## Mus musculus Arf5, ADP-ribosylation factor 5 [P84084] (entries 1 to 206 of 412)

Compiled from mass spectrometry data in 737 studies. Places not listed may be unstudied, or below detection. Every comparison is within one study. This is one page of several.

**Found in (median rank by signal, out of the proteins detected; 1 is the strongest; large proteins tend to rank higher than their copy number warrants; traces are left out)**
- large intestine: #67 of 7300 (1 study)
- calvarial osteoblasts: #68 of 4800 (1 study)
- Hoxb8-derived neutrophils: #79 of 3900 (1 study)
- midbrain: #100 of 5100 (1 study)
- mini-oocytes: #120 of 6000 (1 study)
- spinal cord macrophages: #150 of 8400 (1 study)
- gonadal adipose tissue: #130 of 6400 (1 study)
- small intestine: #140 of 6000 (2 studies, 120 to 160)
- hepatoma cells: #170 of 8600 (1 study)
- stomach: #160 of 7700 (3 studies, 95 to 1000)
- adipose tissue: #180 of 6500 (1 study)
- peritoneal macrophages: #190 of 6800 (1 study)
- blood myeloid cells: #200 of 6000 (1 study)
- primary neurons: #210 of 5000 (2 studies, 200 to 220)
- tenocytes: #240 of 6200 (1 study)
- Paneth cells: #210 of 4600 (1 study)
- oocytes: #140 of 2000 (7 studies, 62 to 580)
- mixed forebrain culture: #190 of 3300 (1 study)
- Hoxb8 progenitor cells: #230 of 4800 (1 study)
- germinal vesicle oocytes: #210 of 3800 (2 studies, 70 to 340)
- hippocampal neurons: #290 of 7300 (2 studies, 280 to 300)
- 3T3-L1 adipocytes: #190 of 3000 (1 study)
- pancreatic cancer organoids: #250 of 5100 (1 study)
- Paneth cells (Mus musculus with Salmonella enterica): #230 of 4600 (1 study)
- pancreatic cancer cells: #300 of 7100 (1 study)
- ovary: #300 of 6900 (2 studies, 140 to 460)
- oocytes and preimplantation embryos: #190 of 2600 (1 study)
- MII oocytes: #230 of 3800 (4 studies, 130 to 450)
- gonadal white adipocytes: #340 of 7600 (1 study)
- late 2-cell embryo: #290 of 5200 (2 studies, 200 to 370)
- nucleus pulposus: #260 of 4300 (1 study)
- prostate: #220 of 3100 (2 studies, 190 to 250)
- splenic red pulp macrophages: #340 of 6400 (1 study)
- hematopoietic progenitor cells: #350 of 6600 (1 study)
- skin: #230 of 2700 (3 studies, 160 to 380)
- circle of Willis: #290 of 4000 (1 study)
- frontal cortex: #310 of 4200 (3 studies, 52 to 2600)
- cortex: #280 of 3400 (4 studies, 72 to 1200)
- late 1-cell embryo: #350 of 5200 (2 studies, 250 to 450)
- brainstem: #340 of 5000 (2 studies, 180 to 500)
- dorsal root ganglion: #440 of 7900 (3 studies, 360 to 2900)
- paw skin: #410 of 6900 (2 studies, 380 to 450)
- morula: #250 of 2400 (4 studies, 180 to 650)
- sublingual gland: #320 of 3900 (1 study)
- rod photoreceptors: #170 of 1100 (1 study)
- skin fibroblasts: #390 of 5400 (1 study)
- intestine: #480 of 7800 (2 studies, 460 to 510)
- glomerulus: #360 of 4200 (3 studies, 240 to 370)
- 4-cell embryo: #240 of 1700 (4 studies, 180 to 440)
- colon (Mus musculus with Citrobacter rodentium): #400 of 4700 (1 study)
- submandibular gland: #360 of 3900 (1 study)
- peritoneal exudate cells: #410 of 4700 (1 study)
- AML cells: #450 of 5600 (1 study)
- peritoneal mast cells: #420 of 4700 (1 study)
- RAW264.7 cells (Mus musculus with Streptococcus suis): #330 of 2800 (1 study)
- 1-cell embryo: #280 of 2000 (2 studies, 270 to 290)
- 2-cell embryo: #270 of 1800 (2 studies, 220 to 320)
- full-grown oocytes: #360 of 3200 (2 studies, 130 to 590)
- quadriceps muscle: #430 of 4400 (2 studies, 220 to 650)
- spleen: #520 of 6300 (12 studies, middle half 250 to 980)
- muscle stem cells: #500 of 5900 (2 studies)
- cone photoreceptors: #220 of 1100 (1 study)
- KPK cells: #410 of 3700 (1 study)
- saliva: #360 of 2700 (1 study)
- Y1 cells: #400 of 3400 (1 study)
- MIN6 cells: #520 of 5600 (2 studies, 180 to 860)
- 8-cell embryo: #310 of 1900 (4 studies, 190 to 470)
- leukemia stem cells: #550 of 6100 (2 studies, 180 to 920)
- proximal colon: #550 of 5900 (1 study)
- brown adipose tissue: #490 of 4700 (8 studies, middle half 340 to 2200)
- mast cells: #590 of 6600 (1 study)
- metaphase II oocytes: #300 of 1600 (1 study)
- forebrain excitatory neurons: #520 of 4700 (1 study)
- bone marrow neutrophils: #500 of 4000 (3 studies, 200 to 990)
- γδT17 cells: #620 of 6100 (1 study)
- KP-1 cells: #490 of 3600 (1 study)
- intestinal epithelial cells: #700 of 7300 (1 study)
- sciatic nerve: #610 of 5500 (6 studies, 300 to 1100)
- cancer-associated fibroblasts: #630 of 5500 (1 study)
- cerebellum: #580 of 4500 (10 studies, middle half 410 to 800)
- distal colon: #670 of 6000 (1 study)
- bone marrow inflammatory monocytes: #710 of 6700 (1 study)
- cortical neurons: #640 of 5200 (8 studies, middle half 330 to 1200)
- neural retina: #650 of 5300 (1 study)
- lens fiber cells: #430 of 2300 (1 study)
- striatum: #660 of 5100 (9 studies, middle half 440 to 860)
- C2C12 cells: #720 of 6100 (2 studies, 120 to 1300)
- neuroblastoma tumor: #840 of 8200 (2 studies, 210 to 1500)
- AML12 cells: #710 of 5800 (2 studies, 580 to 830)
- cornea: #320 of 1100 (1 study)
- CD4+ T cells: #770 of 6600 (8 studies, middle half 380 to 2100)
- diaphragm: #740 of 6100 (1 study)
- ascites: #380 of 1500 (2 studies, 310 to 450)
- olfactory bulb: #700 of 4800 (2 studies, 380 to 1000)
- reticulocytes: #450 of 2000 (1 study)
- Hepa 1-6 cells: #800 of 6100 (2 studies, 84 to 1500)
- Hoxb8-derived macrophages: #740 of 5100 (2 studies, 730 to 760)
- hypothalamus: #650 of 3900 (9 studies, middle half 550 to 820)
- brain: #740 of 5000 (43 studies, middle half 280 to 1200)
- bEnd.3 cells: #770 of 5300 (2 studies, 630 to 900)
- sperm: #700 of 4200 (3 studies, 440 to 1900)
- hippocampus: #690 of 4100 (45 studies, middle half 310 to 890)
- gastrocnemius muscle: #670 of 3800 (4 studies, 640 to 1700)
- skeletal muscle: #680 of 3700 (8 studies, middle half 460 to 1400)
- muscle satellite cells: #590 of 2700 (1 study)
- kidney: #820 of 5200 (24 studies, middle half 420 to 1700)
- neural stem cells: #720 of 4000 (3 studies, 550 to 1400)
- pancreatic islets: #880 of 5700 (6 studies, 170 to 1600)
- cardiac outflow tract: #920 of 6200 (1 study)
- hippocampal graft (Homo sapiens with Mus musculus): #1000 of 7600 (1 study)
- C2C12 myotubes: #710 of 3700 (4 studies, 190 to 2200)
- posterior presomitic mesoderm: #1000 of 7400 (1 study)
- MEF cells: #860 of 5100 (1 study)
- pancreas: #840 of 4800 (4 studies, 210 to 1800)
- iKras PDAC cells: #870 of 5100 (1 study)
- round spermatids: #950 of 6100 (2 studies, 160 to 1700)
- thymus: #1100 of 7900 (2 studies, 910 to 1300)
- blood basophils: #740 of 3700 (1 study)
- embryonic cerebral cortex: #970 of 6200 (2 studies, 830 to 1100)
- colon: #750 of 3700 (10 studies, middle half 540 to 970)
- bone marrow: #830 of 4400 (4 studies, 88 to 1300)
- IMG microglial cells: #1100 of 7700 (2 studies, 1100 to 1200)
- ileum: #760 of 3600 (2 studies, 610 to 920)
- cultured hippocampal neurons: #870 of 4400 (1 study)
- mIMCD-3 cells: #930 of 5100 (2 studies, 800 to 1100)
- retina: #730 of 3100 (13 studies, middle half 400 to 1400)
- activated B cells: #1200 of 7800 (2 studies, 410 to 1900)
- blastocyst: #730 of 3100 (4 studies, 480 to 1200)
- Neuro-2a cells: #960 of 5200 (4 studies, 920 to 1500)
- thoracic aorta: #1200 of 7900 (1 study)
- astrocytes: #1100 of 6800 (2 studies, 250 to 2000)
- anterior presomitic mesoderm: #1200 of 7500 (1 study)
- glomerular endothelial cells: #870 of 4000 (1 study)
- kidney tubules: #1100 of 6100 (2 studies, 950 to 1200)
- cultured microglia: #1200 of 7000 (1 study)
- somites: #1200 of 7500 (1 study)
- embryonic fibroblasts: #1100 of 5500 (23 studies, middle half 680 to 1400)
- cytotoxic T cells: #1200 of 6600 (5 studies, 1000 to 2000)
- CD8+ T cells: #1100 of 6100 (14 studies, middle half 920 to 1600)
- inhibitory forebrain neurons: #890 of 3800 (1 study)
- microglia: #1100 of 5600 (10 studies, middle half 780 to 1300)
- spinal cord: #850 of 3400 (4 studies, 180 to 1700)
- back skin: #880 of 3600 (1 study)
- cortical cultures: #970 of 4200 (1 study)
- cerebral cortex: #1000 of 4800 (14 studies, middle half 630 to 1400)
- fibroblasts: #1200 of 6400 (2 studies, 960 to 1500)
- subcutaneous adipose tissue: #1200 of 6200 (2 studies, 390 to 2000)
- bone marrow monocytes: #970 of 4100 (1 study)
- bone marrow-derived macrophages (Mus musculus with Mycobacterium avium): #710 of 2100 (1 study)
- soleus muscle: #1000 of 4500 (6 studies, 390 to 2300)
- marginal zone B cells: #1100 of 4900 (1 study)
- right ventricle: #1100 of 4800 (4 studies, 250 to 2900)
- pre-B cells: #840 of 3000 (2 studies, 600 to 1100)
- splenic marginal zone B cells: #1100 of 4900 (1 study)
- corpus callosum: #1100 of 5100 (2 studies, 760 to 1400)
- left ventricle: #1100 of 4800 (5 studies, 270 to 3300)
- lung fibroblasts: #1300 of 7100 (1 study)
- lung neutrophils: #1000 of 4200 (1 study)
- GT1-7 cells: #960 of 3700 (1 study)
- lung: #1200 of 5700 (18 studies, middle half 760 to 1600)
- heart: #1000 of 4100 (23 studies, middle half 650 to 1500)
- alveolar macrophages: #1000 of 4000 (1 study)
- tear fluid: #530 of 1100 (1 study)
- activated CD4+ T cells: #1100 of 4600 (2 studies, 790 to 1400)
- neocortex: #1200 of 5100 (1 study)
- colon enterocytes: #630 of 1500 (1 study)
- neural progenitor cells: #1100 of 4600 (2 studies)
- cortical GFP-negative cells: #1000 of 3900 (2 studies, 890 to 1200)
- macrophages: #1200 of 5500 (2 studies, 270 to 2200)
- liver: #1200 of 4800 (87 studies, middle half 640 to 1500)
- hepatocytes: #1200 of 4900 (4 studies, 280 to 4900)
- dentate gyrus granule cell layer: #1000 of 3700 (1 study)
- T cells: #1300 of 6100 (3 studies, 950 to 3600)
- jejunum: #1300 of 5400 (3 studies, 270 to 1900)
- medial prefrontal cortex: #840 of 2400 (1 study)
- prefrontal cortex: #1300 of 5600 (4 studies, 890 to 1600)
- nucleus accumbens: #750 of 1900 (3 studies, 680 to 770)
- small intestine epithelium: #1100 of 4200 (2 studies, 690 to 1600)
- left atrium: #1300 of 5300 (2 studies, 250 to 2300)
- testis: #1200 of 5200 (9 studies, middle half 300 to 1500)
- visceral adipose tissue: #1400 of 6300 (2 studies, 340 to 2500)
- right atrium: #1300 of 5500 (2 studies, 240 to 2400)
- activated T cells: #840 of 2300 (1 study)
- BV-2 cells: #1400 of 6200 (3 studies, 1100 to 3100)
- primary hepatocytes: #1300 of 4900 (2 studies, 1000 to 1600)
- glomeruli: #1800 of 9700 (1 study)
- embryo: #1400 of 5400 (2 studies, 630 to 2100)
- NIH-3T3 cells: #1300 of 5300 (6 studies, 200 to 3800)
- cortico-hippocampal neurons: #1200 of 3800 (1 study)
- B16 cells: #1400 of 5600 (1 study)
- hippocampal CA pyramidal cell layer: #1200 of 3800 (1 study)
- cecum: #1200 of 4200 (1 study)
- cortical cultures (Mus musculus with Human alphaherpesvirus 1): #1200 of 4100 (1 study)
- T-cell blasts: #1200 of 4100 (1 study)
- subcutaneous white adipose tissue: #1500 of 6100 (3 studies, 140 to 2100)
- granulosa cells: #1100 of 3200 (1 study)
- bone marrow-derived macrophages: #1200 of 3600 (13 studies, middle half 930 to 1400)
- brain endothelial cells: #1300 of 4300 (5 studies, 550 to 2300)
- gastric epithelial cells: #1300 of 4400 (1 study)
- kidney medullary cells: #1300 of 4200 (1 study)
- heart left ventricle: #1500 of 5000 (3 studies, 900 to 1800)
- naive CD8+ T cells: #1400 of 4700 (2 studies, 1300 to 1600)
- pericytes: #1500 of 5000 (1 study)
- MutuDC cells: #1700 of 6400 (1 study)
- MPC3 cells: #1100 of 2500 (1 study)
- triceps brachii muscle: #940 of 2000 (1 study)